Arabidopsis thaliana Probable inactive receptor kinase RLK902 (RLK902)

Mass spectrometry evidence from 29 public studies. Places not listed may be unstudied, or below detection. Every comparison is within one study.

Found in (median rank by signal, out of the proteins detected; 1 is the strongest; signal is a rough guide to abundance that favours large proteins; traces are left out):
- cultured cells; #1400 of 5100 (2 studies, 1200 to 1500)
- rosette; #1400 of 4600 (2 studies, 900 to 1900)
- seed; #2600 of 7800 (1 study)
- seedling; #2300 of 4700 (11 studies, middle half 1900 to 2900)
- shoot; #2300 of 4400 (3 studies, 1700 to 2600)
- root; #3000 of 7800 (2 studies, 2000 to 4000)
- whole plant; #2600 of 4900 (3 studies, 1800 to 3100)
- leaf epidermis; #2500 of 3700 (1 study)

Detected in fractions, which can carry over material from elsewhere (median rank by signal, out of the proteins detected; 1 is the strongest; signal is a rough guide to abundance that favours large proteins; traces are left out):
- cultured cells, clathrin-coated vesicles; #140 of 3400 (1 study)
- root, plasma membrane; #240 of 4800 (1 study)
- inflorescence, nuclei-enriched extract; #440 of 3200 (1 study)
- seed, monosomes; #1700 of 5900 (1 study)

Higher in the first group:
- nitrogen starvation vs control with nitrogen — Arabidopsis thaliana Col-0 plants — 1.6-fold (n=4)
- carbon starvation vs control with carbon, in atg5 knockout — Arabidopsis thaliana plants — 2.7-fold (n=4)

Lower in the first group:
- phosphate vs phosphate-starved — Arabidopsis thaliana suspension cell cultures — 1.8-fold (n=4)
- Cvi-0 vs Col-0, imbibed seeds, polysomal fraction — seeds of Arabidopsis thaliana accession Cvi-0 vs seeds of Arabidopsis thaliana accession Col-0 — 2-fold (n=3)
- var1-1 mutant vs wild type, under cold stress at 12 °C — whole Arabidopsis thaliana plants — 2.2-fold (n=3)

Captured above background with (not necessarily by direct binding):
- TurboID-ROP6 pull-down vs TurboID-YFP alone, both mock-treated — streptavidin pull-downs from 7-day-old Arabidopsis thaliana seedlings expressing TurboID-Venus-ROP6 vs streptavidin pull-downs from 7-day-old Arabidopsis thaliana seedlings expressing TurboID-YFP — quantified only in ROP6 mock (n=3)

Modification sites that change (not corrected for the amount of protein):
- K315 ubiquitination (K-ε-GG) (Q9LVI6): dexamethasone (10 µM, 6 h, VND7 induction) vs mock, in VND7-VP16-GR line — 10-day-old Arabidopsis thaliana seedlings — 1.5-fold lower (n=4)